Idh3g, Isocitrate dehydrogenase [NAD] subunit gamma 1, mitochondrial, Mus musculus (entries 1 to 245 of 491)

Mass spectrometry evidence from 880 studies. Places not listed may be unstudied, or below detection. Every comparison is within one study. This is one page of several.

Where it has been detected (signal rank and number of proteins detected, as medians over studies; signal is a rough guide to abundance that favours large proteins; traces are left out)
adipose tissue; rank 100 of 6500 (1 study)
left atrium; rank 96 of 5300 (2 studies, 84 to 110)
right atrium; rank 110 of 5500 (2 studies, 83 to 140)
left ventricle; rank 100 of 4600 (7 studies, 70 to 240)
brown adipose tissue; rank 100 of 3800 (12 studies, middle half 94 to 160)
right ventricle; rank 140 of 4800 (4 studies, 100 to 240)
kidney tubules; rank 160 of 6100 (2 studies, 140 to 180)
diaphragm; rank 160 of 6100 (1 study)
Purkinje cells; rank 130 of 2600 (1 study)
quadriceps muscle; rank 150 of 3100 (3 studies, 130 to 340)
muscle; rank 170 of 3500 (3 studies, 140 to 280)
heart; rank 170 of 3300 (40 studies, middle half 130 to 210)
heart infarct border zone; rank 160 of 2900 (1 study)
cardiomyocytes; rank 120 of 1600 (4 studies, 83 to 180)
soleus muscle; rank 170 of 2700 (9 studies, middle half 160 to 270)
intestinal epithelial cells; rank 280 of 7300 (1 study)
extensor digitorum longus muscle; rank 200 of 3400 (2 studies, 120 to 280)
muscle-tendon junction; rank 200 of 3400 (1 study)
gastrocnemius muscle; rank 180 of 2300 (8 studies, middle half 160 to 230)
heart left ventricle; rank 190 of 2500 (8 studies, middle half 140 to 230)
skeletal muscle; rank 210 of 3200 (17 studies, middle half 190 to 270)
triceps brachii muscle; rank 170 of 2000 (1 study)
Y1 cells; rank 240 of 3400 (1 study)
thalamus; rank 290 of 5200 (2 studies, 180 to 390)
hippocampus; rank 260 of 4100 (48 studies, middle half 210 to 370)
rectus femoris muscle; rank 220 of 2700 (1 study)
ventral tegmental area; rank 240 of 3200 (1 study)
corpus callosum; rank 310 of 5100 (2 studies, 300 to 320)
frontal cortex; rank 290 of 4200 (3 studies, 160 to 650)
tibialis anterior muscle; rank 190 of 1900 (4 studies, 140 to 250)
forebrain excitatory neurons; rank 300 of 4700 (1 study)
prefrontal cortex; rank 340 of 5600 (4 studies, 180 to 370)
brain endothelial cells; rank 300 of 4300 (5 studies, 160 to 1300)
gastric epithelial cells; rank 310 of 4400 (1 study)
cultured hippocampal neurons; rank 310 of 4400 (1 study)
small intestine epithelium; rank 310 of 4200 (2 studies, 190 to 430)
cerebral cortex; rank 320 of 4500 (15 studies, middle half 230 to 510)
medial forebrain bundle; rank 190 of 1500 (1 study)
brain; rank 320 of 4400 (46 studies, middle half 260 to 470)
thoracic aorta; rank 330 of 4400 (2 studies, 140 to 510)
cortex; rank 250 of 2500 (5 studies, 110 to 570)
subcutaneous adipose tissue; rank 410 of 6200 (2 studies, 310 to 510)
nucleus accumbens; rank 220 of 1700 (4 studies, 160 to 280)
primary neurons; rank 380 of 5000 (2 studies, 300 to 450)
skeletal muscle fibers; rank 200 of 1500 (3 studies, 180 to 340)
colon epithelial cells; rank 370 of 4700 (5 studies, 260 to 960)
submandibular gland; rank 340 of 3900 (1 study)
mixed forebrain culture; rank 320 of 3300 (1 study)
caudate putamen; rank 210 of 1500 (1 study)
MIN6 cells; rank 410 of 5600 (2 studies, 410 to 420)
ventral mesencephalon; rank 220 of 1500 (1 study)
spinal cord; rank 330 of 3300 (6 studies, 110 to 350)
hypothalamus; rank 360 of 3900 (9 studies, middle half 280 to 460)
olfactory bulb; rank 350 of 3600 (3 studies, 140 to 350)
cerebellum; rank 350 of 3500 (12 studies, middle half 190 to 520)
kidney; rank 410 of 4600 (29 studies, middle half 290 to 550)
kidney (Mus musculus with Mouse kidney parvovirus); rank 280 of 2100 (1 study)
brainstem; rank 370 of 3300 (1 study)
MEF cells; rank 460 of 5100 (1 study)
type II pneumocytes; rank 260 of 1600 (1 study)
medial prefrontal cortex; rank 320 of 2400 (1 study)
bone marrow inflammatory monocytes; rank 540 of 6700 (1 study)
J774A.1 cells; rank 510 of 5900 (1 study)
mini-oocytes; rank 520 of 6000 (1 study)
epididymal white adipose tissue; rank 470 of 4800 (5 studies, 330 to 1100)
kidney cortex; rank 290 of 1700 (1 study)
motor cortex; rank 320 of 2100 (1 study)
kidney medullary cells; rank 460 of 4200 (1 study)
osteoclasts; rank 420 of 3400 (1 study)
striatum; rank 500 of 4700 (11 studies, middle half 290 to 600)
cancer-associated fibroblasts; rank 540 of 5500 (1 study)
hippocampal CA pyramidal cell layer; rank 450 of 3800 (1 study)
colon (Mus musculus with Citrobacter rodentium); rank 520 of 4700 (1 study)
visceral adipose tissue; rank 600 of 6300 (2 studies, 490 to 700)
hematopoietic progenitor cells; rank 610 of 6600 (1 study)
suprachiasmatic nucleus; rank 300 of 1500 (1 study)
large intestine; rank 650 of 7300 (1 study)
stomach; rank 680 of 7700 (3 studies, 280 to 980)
primary myoblasts; rank 560 of 5000 (2 studies, 480 to 650)
small cell lung cancer cells; rank 600 of 5700 (1 study)
GT1-7 cells; rank 500 of 3700 (1 study)
subcutaneous white adipose tissue; rank 660 of 6100 (3 studies, 510 to 730)
IMG microglial cells; rank 750 of 7700 (2 studies, 620 to 880)
gonadal white adipocytes; rank 760 of 7600 (1 study)
gonadal adipose tissue; rank 700 of 6400 (1 study)
cortico-hippocampal neurons; rank 550 of 3800 (1 study)
distal colon; rank 700 of 6000 (1 study)
dentate gyrus; rank 560 of 3800 (2 studies, 360 to 760)
T cells; rank 710 of 6100 (3 studies, 400 to 960)
neural retina; rank 720 of 6200 (2 studies, 630 to 810)
pancreatic islets; rank 680 of 5500 (7 studies, 480 to 1500)
NCU10K cells; rank 560 of 3600 (1 study)
hippocampal neurons; rank 820 of 7300 (2 studies, 350 to 1300)
jejunum; rank 710 of 5400 (3 studies, 680 to 1900)
spinal cord macrophages; rank 890 of 8400 (1 study)
astrocytes; rank 810 of 6800 (2 studies, 770 to 850)
retina; rank 540 of 3100 (15 studies, middle half 460 to 730)
dorsal root ganglion; rank 870 of 7900 (3 studies, 850 to 1000)
proximal colon; rank 760 of 5900 (1 study)
kidney glomerulus; rank 930 of 8800 (1 study)
aorta; rank 520 of 2800 (6 studies, 340 to 890)
cecum; rank 650 of 4200 (1 study)
liver-recruited macrophages; rank 680 of 4600 (1 study)
colon epithelium (Mus musculus with Citrobacter rodentium); rank 800 of 6300 (1 study)
blastocyst; rank 660 of 4300 (4 studies, 510 to 940)
γδT17 cells; rank 820 of 6100 (1 study)
pluripotent stem cells; rank 880 of 7000 (1 study)
thymus; rank 940 of 7800 (3 studies, 900 to 1200)
RAW264.7 cells; rank 790 of 5100 (4 studies, 660 to 1500)
cerebral microvessels; rank 530 of 2300 (1 study)
small intestine; rank 870 of 6000 (2 studies, 760 to 980)
colon; rank 650 of 3300 (12 studies, middle half 590 to 740)
oocytes; rank 510 of 2000 (7 studies, 190 to 810)
LM3 cells; rank 850 of 5800 (1 study)
microglia; rank 850 of 5600 (10 studies, middle half 760 to 970)
cortical neurons; rank 790 of 4900 (9 studies, middle half 680 to 840)
pelvis; rank 900 of 6100 (1 study)
germinal vesicle oocytes; rank 710 of 3800 (2 studies, 690 to 740)
intestinal organoids; rank 790 of 4600 (3 studies, 690 to 1000)
preCFU-E bone marrow progenitors; rank 780 of 4400 (1 study)
dentate gyrus granule cell layer; rank 720 of 3700 (1 study)
cortical cultures (Mus musculus with Human alphaherpesvirus 1); rank 760 of 4100 (1 study)
ovary; rank 990 of 6900 (2 studies, 940 to 1000)
immortalized bone marrow-derived macrophages; rank 780 of 4300 (4 studies, 520 to 1600)
BV-2 cells; rank 940 of 6000 (5 studies, 580 to 1000)
lymph node fibroblastic reticular cells; rank 640 of 2800 (1 study)
calvaria; rank 820 of 4600 (1 study)
cardiac outflow tract; rank 960 of 6200 (1 study)
aortic root; rank 610 of 2400 (1 study)
neuroblastoma tumor; rank 1100 of 8200 (2 studies, 960 to 1300)
cortical cultures; rank 810 of 4200 (1 study)
spleen B cells; rank 970 of 5900 (2 studies, 940 to 990)
spinal cord neural stem cells; rank 930 of 5400 (1 study)
lung tumor; rank 900 of 5000 (2 studies, 760 to 1000)
superior mesenteric artery; rank 630 of 2400 (1 study)
C2C12 cells; rank 990 of 6100 (2 studies, 880 to 1100)
pancreas; rank 1100 of 7000 (3 studies, 1000 to 1300)
tenocytes; rank 1000 of 6200 (1 study)
bone marrow pro/pre-B cells; rank 840 of 4200 (1 study)
reprogrammed hepatocytes; rank 800 of 3800 (1 study)
MII oocytes; rank 940 of 5200 (3 studies, 600 to 1300)
EpH4 cells; rank 560 of 1800 (1 study)
sublingual gland; rank 820 of 3900 (1 study)
Hoxb8-FL cells; rank 670 of 2600 (1 study)
hepatocytes; rank 1100 of 7100 (2 studies)
glomerulus; rank 860 of 4200 (5 studies, 340 to 1200)
spermatocytes; rank 1100 of 7000 (1 study)
intestine; rank 1000 of 6000 (4 studies, 630 to 2000)
NSC-34 cells; rank 1100 of 6300 (1 study)
flexor digitorum brevis muscle; rank 550 of 1700 (1 study)
muscle stem cells; rank 1000 of 5900 (2 studies, 840 to 1200)
fetal liver HSPCs; rank 820 of 3800 (1 study)
N9 microglia; rank 1100 of 6300 (1 study)
femur; rank 1100 of 6200 (1 study)
Neuro-2a cells; rank 970 of 5200 (4 studies, 480 to 1300)
colon enterocytes; rank 520 of 1500 (1 study)
circle of Willis; rank 860 of 4000 (1 study)
immortalized macrophages; rank 800 of 3400 (2 studies, 440 to 1200)
hepatoma cells; rank 1300 of 8600 (1 study)
cortical astrocytes; rank 850 of 3900 (2 studies, 300 to 1400)
bone marrow; rank 1100 of 6200 (3 studies, 410 to 1200)
Hoxb8-derived macrophages; rank 990 of 5100 (2 studies, 920 to 1100)
CD8+ T cells; rank 1100 of 6500 (15 studies, middle half 900 to 1300)
Pfa1 cells; rank 880 of 4100 (1 study)
embryonic heart ventricle; rank 310 of 500 (1 study)
cortical neurons (Mus musculus with West Nile virus); rank 970 of 4800 (1 study)
2-cell embryo; rank 600 of 1800 (2 studies, 560 to 640)
BMA3.1A7 cells; rank 1100 of 5500 (1 study)
marginal zone B cells; rank 1000 of 4900 (1 study)
B cells; rank 1100 of 6000 (3 studies, 920 to 2600)
blood progenitor cells; rank 1300 of 8300 (1 study)
splenic marginal zone B cells; rank 1000 of 4900 (1 study)
cortical thymic epithelial cells; rank 780 of 2900 (1 study)
cone photoreceptors; rank 480 of 1100 (1 study)
aortic arch; rank 640 of 1900 (2 studies, 400 to 880)
leukemia stem cells; rank 1100 of 6100 (2 studies, 750 to 1500)
Hepa 1-6 cells; rank 1100 of 6100 (2 studies, 1000 to 1200)
activated B cells; rank 1300 of 7800 (2 studies, 1200 to 1300)
spleen; rank 1200 of 7000 (10 studies, middle half 960 to 1800)
mIMCD-3 cells; rank 1000 of 5100 (2 studies, 930 to 1100)
late 2-cell embryo; rank 1100 of 5200 (2 studies, 840 to 1300)
neural stem cells; rank 880 of 3600 (4 studies, 290 to 1800)
glomerular endothelial cells; rank 930 of 4000 (1 study)
colon absorptive progenitor cells; rank 600 of 1600 (1 study)
activated CD4+ T cells; rank 1000 of 4600 (2 studies, 990 to 1000)
Hoxb8 progenitor cells; rank 1000 of 4800 (1 study)
CD4+ T cells; rank 1200 of 6600 (8 studies, middle half 1000 to 1400)
Ba/F3 cells; rank 1000 of 4900 (3 studies, 770 to 1100)
B16-F10 cells; rank 1300 of 7400 (1 study)
mesangial cells; rank 880 of 3500 (1 study)
midbrain; rank 1100 of 5100 (1 study)
embryonic fibroblasts; rank 1000 of 4800 (26 studies, middle half 920 to 1400)
Paneth cells (Mus musculus with Salmonella enterica); rank 1000 of 4600 (1 study)
CLU177 cells; rank 970 of 4100 (1 study)
spleen T cells; rank 880 of 3300 (1 study)
forebrain; rank 1000 of 4700 (2 studies, 240 to 1800)
iKras PDAC cells; rank 1100 of 5100 (1 study)
fibroblasts; rank 1200 of 6400 (2 studies, 850 to 1600)
colon crypt stem cells; rank 610 of 1600 (1 study)
preMegE bone marrow progenitors; rank 1000 of 4200 (1 study)
lung adenocarcinoma cells; rank 1100 of 5500 (1 study)
late 1-cell embryo; rank 1100 of 5200 (2 studies, 900 to 1400)
lung; rank 1200 of 5400 (20 studies, middle half 900 to 1300)
forearm bone; rank 1300 of 6400 (1 study)
oocytes and preimplantation embryos; rank 810 of 2600 (1 study)
glomeruli; rank 1600 of 9700 (1 study)
Paneth cells; rank 1100 of 4600 (1 study)
paw skin; rank 1300 of 6900 (2 studies)
8-cell embryo; rank 700 of 1900 (4 studies, 620 to 1000)
cultured microglia; rank 1400 of 7000 (1 study)
sciatic nerve; rank 1300 of 6400 (5 studies, 870 to 1900)
retinal progenitor cells; rank 1100 of 4700 (1 study)
tendon; rank 890 of 3000 (2 studies, 260 to 1500)
anterior presomitic mesoderm; rank 1400 of 7500 (1 study)
intestinal crypts; rank 1000 of 3800 (2 studies, 520 to 1500)
4-cell embryo; rank 700 of 1700 (4 studies, 640 to 1100)
1-cell embryo; rank 750 of 2000 (2 studies, 730 to 780)
pericytes; rank 1200 of 5000 (1 study)
gonadal white adipose tissue; rank 550 of 1000 (1 study)
LSK hematopoietic stem and progenitor cells; rank 660 of 1500 (1 study)
posterior presomitic mesoderm; rank 1500 of 7400 (1 study)
C2C12 myoblasts; rank 700 of 1700 (1 study)
naive CD4+ T cells; rank 1100 of 3800 (3 studies, 740 to 1100)
somites; rank 1500 of 7500 (1 study)
bone marrow-derived dendritic cells; rank 930 of 2900 (2 studies, 630 to 1200)
C2C12 myotubes; rank 1100 of 3700 (4 studies, 600 to 1300)
spinal cord stem cell cultures; rank 1200 of 4900 (1 study)
spermatogonia; rank 1500 of 7300 (1 study)
activated splenocytes; rank 1200 of 5000 (1 study)
morula; rank 860 of 2400 (4 studies, 530 to 1200)
naive CD8+ T cells; rank 1200 of 4700 (2 studies, 990 to 1400)
gastruloids; rank 1200 of 5000 (1 study)
E0771 cells; rank 1400 of 6000 (1 study)
peritoneal macrophages; rank 1400 of 6800 (1 study)
lymph node T cells; rank 1500 of 7000 (1 study)
cytotoxic T cells; rank 1400 of 6600 (5 studies, 1100 to 2000)
skin; rank 900 of 2600 (3 studies, 790 to 980)
metaphase II oocytes; rank 720 of 1600 (1 study)
full-grown oocytes; rank 1000 of 3200 (2 studies, 980 to 1000)
AML cells; rank 1300 of 5600 (1 study)
cortical GFP-negative cells; rank 1100 of 3900 (2 studies, 720 to 1500)
heart endothelial cells; rank 520 of 820 (1 study)
bEnd.3 cells; rank 1300 of 5300 (2 studies, 1100 to 1500)
embryonic cerebral cortex; rank 1400 of 6200 (2 studies, 1200 to 1700)
skeletal muscle endothelial cells; rank 520 of 810 (1 study)